Homo sapiens NADH-ubiquinone oxidoreductase chain 2 (MT-ND2)

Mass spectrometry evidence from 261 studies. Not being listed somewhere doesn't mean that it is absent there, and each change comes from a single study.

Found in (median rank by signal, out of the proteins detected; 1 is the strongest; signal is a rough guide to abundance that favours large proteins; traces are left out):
  interventricular septum: no. 420 of 5400 (1 study)
  left ventricle: no. 430 of 5300 (4 studies, 230 to 1300)
  heart: no. 580 of 4300 (2 studies, 410 to 740)
  HMy2.C1R cells: no. 810 of 7700 (1 study)
  bile duct: no. 760 of 4600 (1 study)
  temporal artery: no. 740 of 4200 (1 study)
  skeletal muscle: no. 620 of 2400 (11 studies, middle half 380 to 890)
  jejunal enterocytes: no. 1000 of 6200 (1 study)
  skeletal muscle fibers: no. 610 of 1700 (4 studies, 220 to 1500)
  occipital artery: no. 1000 of 4200 (1 study)
  SK-BR-3 cells: no. 1300 of 5600 (1 study)
  SW1463 cells: no. 1600 of 8600 (1 study)
  right atrial appendage: no. 1100 of 3900 (1 study)
  temporal cortex: no. 1100 of 4300 (1 study)
  sperm: no. 1300 of 5000 (3 studies, 1100 to 3100)
  liver: no. 1400 of 5200 (8 studies, middle half 940 to 2400)
  iPSC-derived macrophages: no. 1800 of 9100 (1 study)
  iPSC-derived endothelial cells: no. 1600 of 6700 (1 study)
  jejunal mucosa: no. 1700 of 6400 (1 study)
  anterior lens capsule: no. 1600 of 5500 (1 study)
  exocrine pancreas: no. 1700 of 5800 (2 studies, 1500 to 1800)
  heart left ventricle: no. 1900 of 6800 (2 studies, 1300 to 2500)
  T47D cells: no. 1800 of 5600 (3 studies, 1500 to 4400)
  iPSC-derived microglia: no. 1700 of 5000 (2 studies, 1200 to 2300)
  jejunal enteroids: no. 2100 of 6700 (1 study)
  BLM cells: no. 2200 of 7700 (1 study)
  substantia nigra: no. 1800 of 5200 (1 study)
  iPSC-derived cardiomyocytes: no. 2400 of 8500 (2 studies, 720 to 4000)
  iPSC-derived neurons: no. 2200 of 6900 (3 studies, 1600 to 2500)
  SK-MEL-2 cells: no. 2400 of 8000 (1 study)
  A375 cells: no. 2300 of 8000 (3 studies, 2300 to 3400)
  pelvis: no. 2000 of 5400 (1 study)
  PSN1 cells: no. 2600 of 8900 (1 study)
  pelvis bone marrow: no. 2000 of 5500 (1 study)
  brain: no. 2100 of 5500 (2 studies, 1400 to 2800)
  MEG-01 cells: no. 2400 of 7300 (2 studies, 2200 to 2600)
  NCI-H2030 cells: no. 2500 of 7900 (1 study)
  IMR-90 cells: no. 2400 of 7500 (1 study)
  N/TERT-1 keratinocytes: no. 2400 of 6900 (1 study)
  CD8+ T cell clones: no. 1600 of 2800 (1 study)
  hepatocytes: no. 2000 of 4500 (5 studies, 1700 to 2400)
  fibroblasts: no. 2100 of 4700 (3 studies, 2000 to 2100)
  pancreatic islets: no. 2300 of 5800 (2 studies, 1600 to 3100)
  OVCAR-3 cells: no. 2900 of 8700 (2 studies, 760 to 5000)
  HepaRG cells: no. 1500 of 2400 (1 study)
  skin fibroblasts: no. 2200 of 5000 (2 studies, 2000 to 2400)
  T-REx-293 cells: no. 2900 of 8900 (1 study)
  SK-MEL-147 cells: no. 2800 of 8000 (1 study)
  colon goblet cells: no. 2600 of 6800 (1 study)
  NCI-H1975 cells: no. 2800 of 7900 (1 study)
  AC16 cells: no. 2600 of 6500 (2 studies, 2400 to 2700)
  A431 cells: no. 2900 of 7900 (1 study)
  22Rv1 cells: no. 2600 of 6300 (2 studies, 2500 to 2600)
  primary hepatocytes: no. 2300 of 4900 (3 studies, 1000 to 3000)
  myocardium: no. 1800 of 2800 (1 study)
  MDA-MB-231-LM2 cells: no. 2500 of 5600 (1 study)
  thoracic aorta: no. 2800 of 6800 (1 study)
  umbilical vein endothelial cells: no. 2600 of 5600 (2 studies, 2400 to 2700)
  DLD-1 cells: no. 3200 of 8900 (3 studies, 2200 to 4300)
  KM12 cells: no. 2800 of 6700 (1 study)
  lung tumor: no. 2900 of 6800 (2 studies, 2500 to 3200)
  intestinal organoid monolayers (Homo sapiens with microbial community): no. 2800 of 6300 (1 study)
  kidney cortex: no. 2400 of 4600 (2 studies, 1900 to 2800)
  glioblastoma: no. 3200 of 8300 (2 studies, 3100 to 3300)
  soleus muscle: no. 2400 of 4700 (2 studies, 1400 to 3400)
  2-cell embryo: no. 2800 of 6100 (1 study)
  MV4-11 cells: no. 3200 of 8100 (2 studies, 2800 to 3700)
  SH-SY5Y cells: no. 3300 of 8500 (4 studies, 2800 to 6500)
  BT-474 cells: no. 3200 of 7700 (2 studies, 1700 to 4600)
  MCF7 cells: no. 3100 of 7200 (7 studies, 2200 to 5200)
  kidney: no. 2200 of 3600 (2 studies, 1700 to 2600)
  LNCaP cells: no. 2900 of 6300 (2 studies, 2500 to 3300)
  paraganglioma: no. 2200 of 3500 (1 study)
  pancreatic tumor: no. 3300 of 7600 (1 study)
  cortical organoids: no. 2200 of 3400 (1 study)
  transplanted colon organoids: no. 3100 of 6700 (1 study)
  K562 cells: no. 3300 of 7600 (8 studies, middle half 1900 to 4000)
  LPS141 cells: no. 3500 of 8200 (1 study)
  PC-3 cells: no. 3300 of 7200 (2 studies)
  pancreatic duct-like organoids: no. 2500 of 4200 (1 study)
  HAP1 cells: no. 3300 of 7000 (3 studies, 2100 to 3700)
  H1299 cells: no. 3400 of 7500 (2 studies, 3100 to 3700)
  Huh7 cells: no. 3400 of 7400 (4 studies, 2400 to 5300)
  premotor cortex: no. 2400 of 3700 (1 study)
  hippocampal graft (Homo sapiens with Mus musculus): no. 3500 of 7600 (1 study)
  MCF10A cells: no. 3400 of 7200 (3 studies, 1600 to 3800)
  bronchial epithelial cells: no. 2400 of 3700 (1 study)
  germinal vesicle oocytes: no. 3100 of 6000 (1 study)
  LUHMES cells: no. 2800 of 4700 (2 studies, 2600 to 2900)
  pluripotent stem cells: no. 3000 of 5600 (1 study)
  A549 cells: no. 3700 of 8100 (7 studies, 2700 to 4800)
  HepG2 cells: no. 3600 of 8000 (8 studies, middle half 2900 to 4900)
  Jurkat cells: no. 3600 of 7900 (4 studies, 3100 to 4400)
  cerebral organoids: no. 3500 of 7200 (2 studies, 2700 to 4400)
  HEK293T cells: no. 3600 of 7400 (7 studies, 1400 to 4900)
  monocyte-derived macrophages: no. 3200 of 5900 (3 studies, 1700 to 3800)
  cultured breast cell line: no. 3500 of 6900 (1 study)
  VCaP cells: no. 3400 of 6300 (2 studies, 2500 to 4300)
  HEK293 cells: no. 3800 of 7600 (12 studies, middle half 3200 to 4000)
  HT-29 cells: no. 4100 of 9100 (3 studies, 3200 to 4800)
  microglia: no. 3700 of 7200 (1 study)
  SW480 cells: no. 4000 of 8500 (3 studies, 1800 to 4500)
  HPNE cells: no. 3100 of 4900 (1 study)
  liver metastasis: no. 3700 of 7000 (1 study)
  valve interstitial cells: no. 3800 of 7600 (1 study)
  LS174T cells: no. 3400 of 6000 (1 study)
  MIA PaCa-2 cells: no. 3600 of 6400 (4 studies, 2800 to 4200)
  cultured cancer cells: no. 4100 of 8300 (1 study)
  differentiated neural progenitor cells: no. 3400 of 5900 (1 study)
  induced pluripotent stem cells: no. 4000 of 7800 (4 studies, 2300 to 5400)
  synovial fibroblasts: no. 3600 of 6000 (1 study)
  iPSC-derived astrocytes: no. 3900 of 6900 (2 studies, 3500 to 4200)
  exocrine pancreas parenchyma: no. 3600 of 5900 (1 study)
  leukemic stem/progenitor cells: no. 4200 of 7800 (1 study)
  prefrontal cortex: no. 3300 of 5000 (2 studies, 950 to 5800)
  U251 cells: no. 3400 of 5200 (1 study)
  pancreas: no. 3800 of 6300 (2 studies, 3500 to 4000)
  iPSC-derived cortical neurons: no. 3200 of 4600 (1 study)
  OV231 cells: no. 4000 of 7200 (1 study)
  LS1034 cells: no. 4200 of 7900 (1 study)
  HT-1080 cells: no. 4400 of 8500 (2 studies, 3200 to 5600)
  enteroids: no. 3800 of 6300 (1 study)
  colon organoids: no. 4200 of 7500 (1 study)
  Capan-2 cells: no. 3400 of 4900 (1 study)
  bladder cancer cell lines: no. 3400 of 4900 (1 study)
  HPAF-II cells: no. 3400 of 4900 (1 study)
  HUVEC: no. 4000 of 6500 (3 studies, 1000 to 4300)
  Calu-3 cells: no. 4200 of 7400 (2 studies, 3600 to 4900)
  AGS cells: no. 4000 of 6500 (2 studies, 2600 to 5300)
  H441 cells: no. 4400 of 7700 (2 studies, 4200 to 4500)
  mobilized peripheral blood CD34+ cells: no. 4500 of 8300 (1 study)
  Merkel cell carcinoma xenograft tumor (Homo sapiens with Mus musculus): no. 5100 of 11000 (1 study)
  Calu-3 cells (Homo sapiens with Severe acute respiratory syndrome coronavirus 2): no. 4300 of 7500 (2 studies, 3600 to 5100)
  mammary xenograft tumor (Homo sapiens with Mus musculus): no. 4500 of 8100 (1 study)
  hepatic stellate cells: no. 4100 of 6400 (1 study)
  MRC-5 cells: no. 3900 of 5900 (1 study)
  placenta barrier model: no. 4300 of 7000 (1 study)
  BT-549 cells: no. 4300 of 7000 (1 study)
  U2OS cells: no. 4900 of 8800 (2 studies, 4400 to 5300)
  liver sinusoidal endothelial cells: no. 4300 of 6800 (1 study)
  MRC-5 cells (Homo sapiens with Simian adenovirus Y25 with Severe acute respiratory syndrome coronavirus 2): no. 4000 of 5900 (1 study)
  breast tumor: no. 4300 of 6700 (1 study)
  SaOS-2 cells: no. 4500 of 7000 (1 study)
  trophectoderm-like cells: no. 5300 of 8600 (1 study)
  iPSC-derived neuronal cells: no. 5000 of 7600 (1 study)
  MEL202 R625G-DEG cells: no. 5100 of 7900 (1 study)
  medulloblastoma: no. 5000 of 7200 (1 study)
  iPSC-derived neural cells: no. 5600 of 8300 (1 study)
  NALM-6 cells: no. 5700 of 8100 (1 study)

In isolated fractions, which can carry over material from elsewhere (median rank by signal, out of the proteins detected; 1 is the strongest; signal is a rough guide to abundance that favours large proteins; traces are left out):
  brain white matter, myelin: no. 280 of 4600 (1 study)
  cerebral cortex, sarkosyl-insoluble fraction: no. 360 of 1800 (1 study)
  HEK293T cells, mitochondria: no. 710 of 2800 (2 studies, 660 to 760)
  P493-6 cells, membranes: no. 760 of 2700 (1 study)

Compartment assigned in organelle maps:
  mitochondrion: NCI-H1568 cells, NCI-H1975 cells, NCI-H2009 cells, NCI-H727 cells, HEK293 cells, SGBS adipocytes
  mitochondrial membrane: HCC827 cells, NCI-H322 cells, U251 cells

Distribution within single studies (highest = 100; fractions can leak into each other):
  SK-BR-3 cells 100, LCC2 cells 73, HCC1569 cells 69, HCC1187 cells 67, down to HCC1937 cells 48
  HCC1419 cells 100, T47D cells 82, SUM149PT cells 75, MDA-MB-157 cells 68, down to HCC38 cells 49
  COG-LL-402h cells 100, MN-60 cells 90, COG-LL-355h cells 89, MHH-CALL-4 cells 87, down to LC4-1 cells 38
  HUVEC 100, iPSC-derived endothelial cells 65, induced pluripotent stem cells 36
  pelvis 100, skull 43, vertebra 38
  MCF7 cells 100, BLM cells 92, SK-MEL-2 cells 87, NCI-H2030 cells 80, down to K562 cells 37
  fractions of MDA-MB-231 cells: motile vesicles 100, blebbisomes 70, large extracellular vesicles 25

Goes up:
  22Rv1 prostate cancer cells vs benign RWPE-1 cells, both in MEM — human 22Rv1 prostate cancer cells vs human RWPE-1 benign prostate epithelial cells — 1.6-fold (n=3)
  osteogenic induction for 14 days vs growth medium (day 0), mock control cells — human ASC/TERT1 adipose-derived mesenchymal stem cells carrying an empty vector — quantified only in mock day 14 (n=3)
  adipogenic differentiation (14 days) vs undifferentiated — human bone marrow-derived mesenchymal stromal cells expanded in culture — 3.3-fold (n=5)
  rosiglitazone vs solvent control — adipocytes differentiated in culture from stromal vascular fraction cells of human subcutaneous adipose tissue — 1.9-fold (n=7)
  AOX expression in COX6B1 knockout vs COX6B1 knockout — human HEK293 cells — 2-fold (n=3)
  narciclasine (24 h) vs DMSO — human HMC3 microglial cells — 1.5-fold (n=3)
  Torin2 (24 h) vs DMSO — human HMC3 microglial cells — 1.5-fold (n=3)
  10 µM DUBTAC A1 (48 h) vs DMSO — human Huh7 cells — 1.6-fold (n=3)
  replicative senescent vs proliferative, both ATP-supplemented — NP-40-insoluble fraction of human IMR90 lung fibroblasts — 1.6-fold (n=4)
  day 1 vs day 0 of neuronal differentiation — H9 human embryonic stem cells differentiating into induced neurons by NGN2 induction — 1.3-fold (n=2)
  day 2 vs day 0 of neuronal differentiation — H9 human embryonic stem cells differentiating into induced neurons by NGN2 induction — 1.5-fold (n=2)
  day 4 vs day 0 of neuronal differentiation — H9 human embryonic stem cells differentiating into induced neurons by NGN2 induction — 1.9-fold (n=2)
  day 6 vs day 0 of neuronal differentiation — H9 human embryonic stem cells differentiating into induced neurons by NGN2 induction — 2.2-fold (n=2); this study has 3 more such comparisons
  day 60 vs day 5 of maturation, wild type — human iPSC-derived cardiomyocytes — 7-fold (n=3)
  day 60 vs day 5 of maturation, cTnC D65A mutant — human iPSC-derived cardiomyocytes — quantified only in D65A day 60 flat (n=3)
  imatinib-resistant ImR vs parental K562, both drug-free — human K562 chronic myeloid leukemia cells and their imatinib-resistant derivative ImR — 1.5-fold (n=4)
  differentiation day 1 (24 h) vs proliferating myoblasts (day -1) — immortalized human KM155C25 skeletal muscle satellite cells — 1.6-fold (n=3)
  differentiation day 2 (48 h) vs proliferating myoblasts (day -1) — immortalized human KM155C25 skeletal muscle satellite cells — 1.7-fold (n=3)
  differentiation day 3 (72 h) vs proliferating myoblasts (day -1) — immortalized human KM155C25 skeletal muscle satellite cells — 1.9-fold (n=3)
  differentiation day 4 (96 h) vs proliferating myoblasts (day -1) — immortalized human KM155C25 skeletal muscle satellite cells — 1.9-fold (n=3)
  LNCaP prostate cancer cells vs benign RWPE-1 cells, both in MEM — human LNCaP prostate cancer cells vs human RWPE-1 benign prostate epithelial cells — 1.7-fold (n=3)
  palbociclib (7 days) vs DMSO, in serum-containing medium — human MDA-MB-231 breast cancer cells — 1.3-fold (n=2)
  palbociclib (7 days) vs DMSO, serum-free medium for the last 24 h — human MDA-MB-231 breast cancer cells — 1.4-fold (n=3)
  100 nM crenolanib vs DMSO control — human MOLM-14 acute myeloid leukemia cells — 1.5-fold (n=3)
  5 uM brequinar (24 h) vs DMSO — human PaTu-8988T pancreatic cancer cells — 1.5-fold (n=3)
  rosiglitazone vs DMSO (8 days) — in vitro differentiated human SGBS adipocytes — 1.6-fold (n=3)
  10 µM TBBPS vs DMSO (8 days) — in vitro differentiated human SGBS adipocytes — 1.7-fold (n=4)
  10 µM TCBPS vs DMSO (8 days) — in vitro differentiated human SGBS adipocytes — 1.9-fold (n=4)
  long-term endurance training vs untrained, in men — vastus lateralis skeletal muscle of adult men — 1.3-fold (n=9)
  long-term endurance training vs untrained, in women — vastus lateralis skeletal muscle of adult women — 1.5-fold (n=8)
  2 days after wounding vs 1 day after wounding — full-thickness skin biopsies from leg wounds of healthy older adults — 1.7-fold (n=14)
  7 days after wounding vs 1 day after wounding — full-thickness skin biopsies from leg wounds of healthy older adults — 1.8-fold (n=14)
  hypoxia vs normoxia, both at pH 7.4 — human SW1222 colorectal cancer cells — 1.9-fold (n=3)
  PMA-differentiated M0 macrophages vs undifferentiated THP-1 monocytes — PMA-differentiated human THP-1 macrophages vs human THP-1 cells — 2.6-fold (n=3)

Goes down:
  ITM2B knockdown vs control — migrasomes purified from human 786-O renal carcinoma cells — 1.5-fold (n=3)
  vemurafenib (24 h) vs untreated — human A375 melanoma cells — quantified only in untreated (n=3)
  LPS (24 h) vs untreated — differentiated polarized monolayers of human ARPE-19 cells — 1.4-fold (n=3)
  SARS-CoV-2 infection vs mock — primary human brain astrocytes cultured from healthy cortical tissue — 1.3-fold (n=3)
  HIV-1 and SARS-CoV-2 co-infection vs mock — primary human brain astrocytes cultured from healthy cortical tissue — 1.7-fold (n=3)
  Plasmax vs DMEM culture medium — human CRL-1620 brain cancer cells — 1.9-fold (n=3)
  40 µM berberine vs DMSO control — human HCT116 colon cancer cells — quantified only in control (n=3, technical repeats)
  COX6B1 knockout vs wild type — human HEK293 cells — 2.9-fold (n=3)
  ATP5F1B knockout vs wild type — human HEK293 cells — 4.9-fold (n=3)
  SDHA knockout vs control — human HEK293 cells — 2.2-fold (n=3)
  TIMMDC1 knockout vs wild type — human HEK293T cells — 1.8-fold (n=3)
  elesclomol with CuCl2 vs vehicle (DMSO) — human HT-1080 fibrosarcoma cells — 1.5-fold (n=3)
  MYLIP knockdown vs non-targeting control — lysosomes isolated by Lyso-IP from human K562 CRISPRi cells (total lysosomal extract) — 1.5-fold (n=3)
  hepatocellular carcinoma tumor vs adjacent non-tumorous liver — immune cell-depleted cell pellets (tumor, hepatocyte and stromal cells) from liver tissue of patients with hepatocellular carcinoma — 1.7-fold (n=29)
  CL1-5 cell line vs CL1-0 cell line — membrane proteins from human lung adenocarcinoma cell lines — 1.7-fold (n=3)
  doxycycline-induced EWSR1-FLI1 knockdown vs untreated — human RD-ES Ewing sarcoma cells with doxycycline-inducible EWSR1-FLI1 shRNA — 1.6-fold (n=3)
  TBXT-inhibiting DARPin D4 vs control DARPin E3_5, both with IGFBP3 knockout — human UM-Chor1 chordoma cells expressing Cas9 — 2.5-fold (n=3)

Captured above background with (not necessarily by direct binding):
  APEX-p62 pull-down vs APEX alone — APEX proximity-labelling pull-downs from human HEK293T cells — 2.2-fold (n=5)

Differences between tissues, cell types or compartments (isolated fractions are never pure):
  density fraction 7 (mitochondria-enriched EVs) vs fraction 4 (endo-lysosomal-enriched EVs) — extracellular vesicles isolated by density gradient from postmortem brain tissue of individuals with Alzheimer's disease — 15-fold higher (n=8)
  membrane/organelle fraction vs cytosol, resting cells — Homo sapiens CD4+ T cells — 17-fold higher (n=3)
  hepatic stellate cells vs hepatocytes — Homo sapiens — 4-fold lower (n=3)
  HUVECs vs iPSCs — Homo sapiens — 2.8-fold higher (n=3)
  liver sinusoidal endothelial cells vs hepatocytes — Homo sapiens — 5.1-fold lower (n=3)
  MoVes vs small EVs — extracellular vesicles from human MDA-MB-231 breast cancer cells — quantified only in MoVes (n=3)
  nucleus vs whole cell input — human neural stem cells — 1.6-fold lower (n=4)
  skull vs pelvis — Homo sapiens — 2.3-fold lower (n=15)
  fibroblast-like synoviocytes vs mesenchymal stromal cells — Homo sapiens — 2.5-fold higher (n=5)